== Mus musculus Gns (N-acetylglucosamine-6-sulfatase) (entries 1 to 198 of 396) ==

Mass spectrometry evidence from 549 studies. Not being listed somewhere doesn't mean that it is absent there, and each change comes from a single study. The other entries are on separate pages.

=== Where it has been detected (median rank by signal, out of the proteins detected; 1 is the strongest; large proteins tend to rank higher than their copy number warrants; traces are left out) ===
- reprogrammed hepatocytes [#130 of 3800 (1 study)]
- liver sinusoidal endothelial cells [#180 of 6500 (1 study)]
- macrophages [#170 of 5500 (2 studies, 130 to 210)]
- peritoneal mast cells [#240 of 4700 (1 study)]
- lymph node fibroblastic reticular cells [#230 of 2800 (1 study)]
- mast cells [#400 of 6600 (1 study)]
- tear fluid [#160 of 1100 (1 study)]
- renal proximal tubule cells [#230 of 2000 (1 study)]
- bone marrow-derived dendritic cells (Mus musculus with Murine coronavirus) [#270 of 2600 (1 study)]
- cultured microglia [#460 of 7000 (1 study)]
- Hoxb8-derived macrophages [#410 of 5100 (2 studies, 240 to 590)]
- GT1-7 cells [#360 of 3700 (1 study)]
- 3T3-L1 adipocytes [#320 of 3000 (1 study)]
- bone marrow-derived macrophages [#350 of 3600 (13 studies, middle half 330 to 530)]
- type II pneumocytes [#240 of 1600 (1 study)]
- MIN6 cells [#500 of 5600 (2 studies, 440 to 550)]
- pericytes [#470 of 5000 (1 study)]
- skin fibroblasts [#500 of 5400 (1 study)]
- cancer-associated fibroblasts [#520 of 5500 (1 study)]
- tenocytes [#570 of 6200 (1 study)]
- urine [#180 of 600 (6 studies, 82 to 370)]
- bone marrow-derived macrophages (Mus musculus with Mycobacterium avium) [#350 of 2100 (1 study)]
- intestine [#670 of 7600 (3 studies, 640 to 2100)]
- alveolar macrophages [#510 of 4000 (1 study)]
- microglia [#640 of 6000 (9 studies, middle half 580 to 1000)]
- pancreatic islets [#650 of 5700 (6 studies, 220 to 1000)]
- TtT/GF cells [#380 of 2000 (1 study)]
- preosteoclasts [#660 of 5600 (1 study)]
- splenic red pulp macrophages [#760 of 6400 (1 study)]
- cerebrospinal fluid [#400 of 1800 (5 studies, 340 to 550)]
- calvarial osteoblasts [#690 of 4800 (1 study)]
- J774A.1 cells [#810 of 5900 (1 study)]
- pancreatic cancer cells [#900 of 7100 (1 study)]
- pancreatic beta cells [#570 of 2700 (2 studies, 400 to 750)]
- EpH4 cells [#480 of 1800 (1 study)]
- cortical cultures (Mus musculus with Human alphaherpesvirus 1) [#740 of 4100 (1 study)]
- osteoclasts [#680 of 3400 (1 study)]
- feces (microbial community with Mus musculus) [#320 of 750 (1 study)]
- astrocytes [#990 of 6800 (2 studies, 200 to 1800)]
- cortical cultures [#800 of 4200 (1 study)]
- ear dermis [#550 of 2000 (1 study)]
- Renca cells [#380 of 920 (1 study)]
- cardiac endothelial cells [#600 of 2100 (1 study)]
- Y1 cells [#760 of 3400 (1 study)]
- back skin dermis [#570 of 1900 (1 study)]
- B16 cells [#1000 of 5600 (1 study)]
- C2C12 cells [#1000 of 6100 (2 studies, 810 to 1300)]
- Neuro-2a cells [#1100 of 6900 (3 studies, 1000 to 3200)]
- immortalized bone marrow-derived macrophages [#930 of 4400 (5 studies, 270 to 2600)]
- MC3T3 cells [#320 of 480 (1 study)]
- mIMCD-3 cells [#1000 of 5100 (2 studies, 790 to 1300)]
- podocytes [#1100 of 5500 (2 studies, 100 to 2000)]
- RAW264.7 cells [#1000 of 4900 (5 studies, 120 to 1200)]
- neural stem cells [#950 of 4000 (3 studies, 770 to 2800)]
- liver endothelial cells [#980 of 4100 (1 study)]
- kidney tubules [#1200 of 6100 (2 studies, 1000 to 1400)]
- bone marrow-derived dendritic cells [#840 of 2900 (2 studies, 210 to 1500)]
- embryonic fibroblasts [#1100 of 5000 (25 studies, middle half 790 to 1400)]
- small intestine epithelium [#1000 of 4200 (2 studies, 660 to 1400)]
- quadriceps muscle [#1100 of 4200 (2 studies, 730 to 1400)]
- corpus callosum [#1100 of 4500 (1 study)]
- peritoneal exudate cells [#1200 of 4700 (1 study)]
- visceral adipose tissue [#1400 of 6300 (2 studies, 650 to 2100)]
- suprachiasmatic nucleus [#670 of 1500 (1 study)]
- immortalized macrophages [#1000 of 3400 (2 studies, 510 to 1500)]
- cortical astrocytes [#1400 of 6500 (1 study)]
- fibroblasts [#1400 of 6400 (2 studies, 600 to 2200)]
- BV-2 cells [#1400 of 6000 (3 studies, 690 to 1600)]
- IMG microglial cells [#1600 of 7700 (2 studies, 1400 to 1700)]
- NCU10K cells [#1100 of 3600 (1 study)]
- spinal cord stem cell cultures [#1300 of 4900 (1 study)]
- iKras PDAC cells [#1300 of 5100 (1 study)]
- NSC-34 cells [#1400 of 6300 (1 study)]
- NIH-3T3 cells [#1200 of 4600 (8 studies, middle half 980 to 1600)]
- cortical thymic epithelial cells [#1000 of 2900 (1 study)]
- kidney glomerulus [#1700 of 8800 (1 study)]
- MEF cells [#1300 of 5100 (1 study)]
- hepatocytes [#1500 of 6600 (3 studies, 770 to 2800)]
- natural killer cells [#1300 of 4600 (2 studies, 1200 to 1300)]
- bEnd.3 cells [#1400 of 5300 (2 studies, 1100 to 1700)]
- primary myoblasts [#1300 of 5000 (2 studies, 1300 to 1400)]
- kidney (Mus musculus with Mouse kidney parvovirus) [#860 of 2100 (1 study)]
- LLC cells [#1400 of 5500 (1 study)]
- sublingual gland [#1200 of 3900 (1 study)]
- spleen [#1500 of 6300 (12 studies, middle half 1500 to 1900)]
- C2C12 myotubes [#1200 of 3700 (4 studies, 540 to 1900)]
- forebrain [#1700 of 7600 (1 study)]
- lung fibroblasts [#1600 of 7100 (1 study)]
- cultured hippocampal neurons [#1300 of 4400 (1 study)]
- embryo head [#1700 of 7400 (1 study)]
- pulmonary artery smooth muscle cells [#940 of 2200 (1 study)]
- gonadal white adipocytes [#1800 of 7600 (1 study)]
- peritoneal macrophages [#1700 of 6800 (1 study)]
- colon (Mus musculus with Citrobacter rodentium) [#1400 of 4700 (1 study)]
- lung neutrophils [#1300 of 4000 (2 studies, 500 to 2100)]
- monocytic MDSCs [#890 of 1900 (1 study)]
- hepatoma cells [#1900 of 8600 (1 study)]
- Hoxb8-derived neutrophils [#1300 of 3900 (1 study)]
- subcutaneous adipose tissue [#1700 of 6200 (2 studies, 900 to 2400)]
- marginal zone B cells [#1500 of 4900 (1 study)]
- splenic marginal zone B cells [#1500 of 4900 (1 study)]
- kidney medullary cells [#1400 of 4200 (1 study)]
- mini-oocytes [#1700 of 6000 (1 study)]
- cortical neurons [#1500 of 4900 (9 studies, middle half 1100 to 1800)]
- gonadal adipose tissue [#1800 of 6400 (1 study)]
- neuroblastoma tumor [#2000 of 8200 (2 studies, 860 to 3200)]
- saliva [#1200 of 2700 (1 study)]
- subcutaneous white adipose tissue [#1800 of 6100 (3 studies, 1200 to 1900)]
- primary hepatocytes [#1600 of 4900 (2 studies, 1300 to 1900)]
- pancreatic epithelial cells [#1700 of 5400 (1 study)]
- C2C12 myoblasts [#960 of 1700 (1 study)]
- bone marrow [#2000 of 7600 (2 studies, 1600 to 2400)]
- lung tumor [#1600 of 5000 (2 studies, 1000 to 2300)]
- AML12 cells [#1800 of 5800 (2 studies, 1200 to 2300)]
- blood basophils [#1400 of 3700 (1 study)]
- cortico-hippocampal neurons [#1500 of 3800 (1 study)]
- cortex [#2000 of 6700 (1 study)]
- CLU177 cells [#1500 of 4100 (1 study)]
- neural progenitor cells [#1600 of 4600 (2 studies, 1500 to 1800)]
- MH22a cells [#1900 of 6300 (1 study)]
- spinal cord neural stem cells [#1800 of 5400 (1 study)]
- forebrain excitatory neurons [#1700 of 4700 (1 study)]
- epididymal white adipose tissue [#1900 of 6200 (3 studies, 1400 to 2400)]
- kidney [#1800 of 5500 (22 studies, middle half 1500 to 2000)]
- B16-F10 cells [#2100 of 7400 (1 study)]
- cortical GFP-negative cells [#1700 of 4700 (1 study)]
- colon epithelium (Mus musculus with Citrobacter rodentium) [#2000 of 6300 (1 study)]
- MPC3 cells [#1300 of 2500 (1 study)]
- spinal cord macrophages [#2300 of 8400 (1 study)]
- liver-recruited macrophages [#1700 of 4600 (1 study)]
- lung [#2000 of 5700 (18 studies, middle half 1500 to 2200)]
- cochlea [#990 of 1500 (1 study)]
- glomerulus [#1900 of 5100 (4 studies, 1200 to 2600)]
- intestinal epithelial cells [#2200 of 7300 (1 study)]
- brain endothelial cells [#1800 of 4900 (4 studies, 610 to 2700)]
- skin [#1400 of 2700 (3 studies, 1100 to 2600)]
- mesangial cells [#1600 of 3500 (1 study)]
- Pfa1 embryonic fibroblasts [#1400 of 2800 (1 study)]
- femur [#2100 of 6200 (1 study)]
- sperm [#1700 of 4200 (3 studies, 1200 to 2700)]
- jejunum [#2000 of 5400 (3 studies, 950 to 2200)]
- lens [#1500 of 3200 (1 study)]
- ovary [#2300 of 6900 (2 studies, 2100 to 2500)]
- thymus [#2400 of 7900 (2 studies, 2100 to 2800)]
- kidney cortex [#1200 of 1800 (1 study)]
- kidney abscess (Mus musculus with Staphylococcus aureus) [#1300 of 2100 (1 study)]
- mixed forebrain culture [#1600 of 3300 (1 study)]
- large intestine [#2400 of 7300 (1 study)]
- MutuDC cells [#2300 of 6400 (1 study)]
- BMA3.1A7 cells [#2100 of 5500 (1 study)]
- mammary tumor cells [#1500 of 2800 (2 studies, 1300 to 1700)]
- N9 microglia [#2300 of 6300 (1 study)]
- embryo [#2200 of 5700 (1 study)]
- liver [#2000 of 5200 (70 studies, middle half 1600 to 2500)]
- pelvis [#2200 of 6100 (1 study)]
- hematopoietic progenitor cells [#2300 of 6600 (1 study)]
- LM3 cells [#2200 of 5800 (1 study)]
- forearm bone [#2300 of 6400 (1 study)]
- blood myeloid cells [#2300 of 6000 (1 study)]
- B cells [#2300 of 6000 (3 studies, 1900 to 2300)]
- alveolar type 2 cells [#1800 of 3700 (1 study)]
- hippocampal neurons [#2500 of 7300 (2 studies, 1100 to 3900)]
- CD8+ T cells [#2500 of 7100 (5 studies, 1900 to 4300)]
- oocytes [#1800 of 3900 (2 studies, 1200 to 2500)]
- neural retina [#2300 of 6200 (2 studies, 2300 to 2400)]
- cardiac outflow tract [#2300 of 6200 (1 study)]
- brown adipose tissue [#2200 of 5300 (6 studies, 1400 to 2900)]
- spleen B cells [#2300 of 5900 (2 studies, 2300 to 2400)]
- glomeruli [#3000 of 9700 (1 study)]
- cardiomyocytes [#2300 of 5800 (2 studies, 2200 to 2400)]
- RAW264.7 cells (Mus musculus with Streptococcus suis) [#1600 of 2800 (1 study)]
- testis [#2500 of 6600 (6 studies, 1600 to 3500)]
- submandibular gland [#1900 of 3900 (1 study)]
- intestinal crypts [#2000 of 4100 (1 study)]
- muscle stem cells [#2400 of 5900 (2 studies, 2300 to 2500)]
- spermatogonia [#2400 of 5900 (2 studies, 2400 to 2500)]
- paw skin [#2600 of 6900 (2 studies, 2600 to 2700)]
- thoracic aorta [#2800 of 7900 (1 study)]
- activated B cells [#2800 of 7800 (2 studies, 1900 to 3700)]
- Paneth cells (Mus musculus with Salmonella enterica) [#2200 of 4600 (1 study)]
- colon epithelial cells [#2500 of 5800 (4 studies, 1600 to 2900)]
- head [#2500 of 5800 (1 study)]
- Hepa 1-6 cells [#2600 of 6100 (2 studies, 2300 to 2800)]
- skeletal muscle [#2200 of 4600 (5 studies, 1900 to 3400)]
- pluripotent stem cells [#2800 of 7000 (1 study)]
- preMegE bone marrow progenitors [#2200 of 4200 (1 study)]
- aorta [#2300 of 4600 (2 studies, 2000 to 2600)]
- sciatic nerve [#2800 of 6700 (4 studies, 2100 to 3400)]
- anterior presomitic mesoderm [#3000 of 7500 (1 study)]
- stomach [#3000 of 7700 (3 studies, 2700 to 3000)]
- spermatocytes [#2900 of 7000 (1 study)]
- cerebellum [#2800 of 6600 (3 studies, 2200 to 3500)]
- frontal cortex [#2500 of 5400 (2 studies, 2300 to 2800)]
- inhibitory forebrain neurons [#2100 of 3800 (1 study)]
- muscle [#2000 of 3500 (2 studies, 1900 to 2200)]
- nucleus pulposus [#2300 of 4300 (1 study)]
- Paneth cells [#2400 of 4600 (1 study)]
- somites [#3000 of 7500 (1 study)]